# C15orf61, Uncharacterized protein C15orf61, Homo sapiens [A6NNL5]

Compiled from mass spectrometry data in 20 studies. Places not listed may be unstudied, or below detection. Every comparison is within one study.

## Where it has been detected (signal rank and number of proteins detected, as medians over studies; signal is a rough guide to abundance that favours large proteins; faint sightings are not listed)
- Merkel cell carcinoma xenograft tumor (Homo sapiens with Mus musculus)  rank 4000 of 11000 (1 study)
- LNCaP cells  rank 4500 of 8800 (1 study)
- CD4+ T cells  rank 4600 of 7700 (1 study)
- NCI-H660 cells  rank 5200 of 9500 (1 study)
- T-REx-293 cells  rank 5200 of 8900 (1 study)
- HEK293 cells  rank 6000 of 9000 (3 studies, 5300 to 6300)
- PC-3 cells  rank 6000 of 9000 (1 study)

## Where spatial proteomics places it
- mitochondrion (UniProt gives secreted)  NCI-H1568 cells

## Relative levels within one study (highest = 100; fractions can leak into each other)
- MCF7 cells 100, CAL-51 cells 91, T47D cells 81, SUM149PT cells 77, down to BT-20 cells 50
- MDA-MB-453 cells 100, HCC2157 cells 85, HCC1599 cells 66, SUM185PE cells 66, down to HCC1937 cells 52

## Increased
- MFN2-FLAG re-expression vs MFN2 knockout — human HEK293 cells — 2-fold (n=5)
- 10 nM R1881 vs ethanol vehicle — human LNCaP cells grown in charcoal-stripped serum medium — 2.2-fold (n=3)
- tamoxifen-resistant (TAMR) vs parental, both serum-starved and unstimulated — human MCF7 breast cancer cells — 2.3-fold (n=3)
- tamoxifen-resistant (TAMR) cells with 4-hydroxytamoxifen vs parental cells in normal medium — human MCF7 breast cancer cells — 2.3-fold (n=3)
- 10 µM TBBPA vs DMSO (4 days) — in vitro differentiated human SGBS adipocytes — 3.9-fold (n=4)
- 10 µM TCBPA vs DMSO (4 days) — in vitro differentiated human SGBS adipocytes — 4.2-fold (n=4)
- rosiglitazone vs DMSO (8 days) — in vitro differentiated human SGBS adipocytes — 2-fold (n=3)
- 10 µM TBBPA vs DMSO (8 days) — in vitro differentiated human SGBS adipocytes — 7.6-fold (n=4)
- 10 µM TCBPA vs DMSO (8 days) — in vitro differentiated human SGBS adipocytes — 6.6-fold (n=4)
- differentiation for 10 days vs undifferentiated, wild type — human SH-SY5Y neuroblastoma cells — 2.7-fold (n=3)
- long-term endurance training vs untrained, in men — vastus lateralis skeletal muscle of adult men — 1.6-fold (n=9)

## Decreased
- MFN2 knockout vs wild type — human HEK293 cells — 2.1-fold (n=5)
- ATPAF1, ATPAF2 and FMC1 triple knockout vs wild type — mitoplasts from human HEK293 cells — 1.6-fold (n=2)
- chronic heat stress 39 °C for 4 days vs 37 °C, Hsp90β knockout — human HEK293T cells — 2-fold (n=3)
- iPSC 201B7 vs parental dermal fibroblasts — human induced pluripotent stem cells 201B7 vs human dermal fibroblasts HDF1388 in culture — quantified only in Fibroblasts (n=3)
- compound T (48 h) vs DMSO — human LNCaP cells — 1.5-fold (n=3)

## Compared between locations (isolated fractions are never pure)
- membrane/organelle fraction vs cytosol, resting cells — Homo sapiens CD4+ T cells — 2.7-fold higher (n=3)